## VDAC3 – Non-selective voltage-gated ion channel VDAC3, Sus scrofa [Q29380]

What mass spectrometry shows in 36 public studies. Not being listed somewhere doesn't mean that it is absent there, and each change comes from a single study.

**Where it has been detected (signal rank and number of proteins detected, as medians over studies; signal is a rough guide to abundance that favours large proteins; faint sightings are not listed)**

sperm [no. 41 of 1800 (1 study)]
sperm [no. 45 of 1700 (1 study)]
longissimus dorsi muscle [no. 120 of 5100 (1 study)]
right atrium [no. 130 of 5200 (1 study)]
left atrium [no. 170 of 5200 (1 study)]
anterior pituitary cells [no. 220 of 6400 (1 study)]
caudate nucleus [no. 210 of 5100 (1 study)]
right ventricle [no. 220 of 5000 (1 study)]
proximal colon [no. 190 of 3500 (1 study)]
cecum [no. 220 of 3500 (1 study)]
jejunum [no. 260 of 3500 (1 study)]
distal colon [no. 260 of 3200 (1 study)]
heart left ventricle [no. 240 of 2400 (2 studies, 220 to 260)]
heart [no. 180 of 1400 (1 study)]
lung [no. 390 of 6100 (1 study)]
bladder urothelium [no. 110 of 490 (1 study)]
skeletal muscle (thigh) [no. 220 of 1700 (1 study)]
skeletal muscle (upper arm) [no. 250 of 1600 (1 study)]
stomach fundus [no. 330 of 2400 (1 study)]
heart [no. 280 of 1700 (3 studies, 78 to 400)]
ileum [no. 420 of 3300 (1 study)]
left ventricle [no. 520 of 5000 (1 study)]
duodenum [no. 460 of 3500 (1 study)]
skeletal muscle [no. 360 of 1800 (4 studies, 230 to 550)]
cerebral cortex [no. 580 of 4600 (1 study)]
pituitary gland [no. 700 of 6400 (1 study)]
peripheral blood mononuclear cells [no. 520 of 2800 (1 study)]
lung [no. 720 of 4600 (1 study)]
granulosa cells [no. 670 of 3700 (2 studies, 160 to 1200)]
biceps femoris muscle [no. 340 of 910 (1 study)]
fermented sausage (Sus scrofa with Lactococcus lactis) [no. 510 of 1900 (1 study)]
pancreatic ductal organoids [no. 1100 of 8300 (1 study)]
triceps brachii muscle [no. 400 of 950 (1 study)]
stomach pylorus [no. 730 of 3000 (1 study)]
artery [no. 640 of 2100 (1 study)]
adenohypophysis [no. 780 of 2600 (1 study)]
pancreas [no. 1500 of 6500 (2 studies, 1200 to 1900)]
liver [no. 1400 of 5600 (1 study)]
IPEC-J2 cells [no. 900 of 2000 (1 study)]
muscle satellite cells [no. 1000 of 2700 (1 study)]
IPEC-J2 cells (Sus scrofa with Salmonella enterica) [no. 970 of 2100 (1 study)]
kidney [no. 1200 of 3300 (1 study)]
glomerulus [no. 800 of 1400 (1 study)]
lung lower lobe [no. 1300 of 3200 (1 study)]
airway leukocytes [no. 1200 of 2400 (1 study)]
lung upper lobe [no. 1400 of 2900 (1 study)]
endometrium [no. 2000 of 5100 (1 study)]
breast [no. 1500 of 2200 (1 study)]

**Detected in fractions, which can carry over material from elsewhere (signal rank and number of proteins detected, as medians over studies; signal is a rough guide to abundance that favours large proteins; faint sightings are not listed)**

gastric parietal cells, tubulovesicles [no. 210 of 2400 (1 study)]
artery, decellularized extracellular matrix [no. 480 of 2400 (1 study)]
gastric parietal cells, stimulation-associated vesicles [no. 490 of 2400 (1 study)]

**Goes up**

differentiated vs proliferating, DMD — satellite cells isolated from skeletal muscle of 3-day-old pigs and expanded in culture — 1.5x (n=4)

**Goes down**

6 months vs 0 months old, small-body Lijiang pigs — longissimus dorsi muscle of small-body Lijiang pigs — 1.7x (n=3)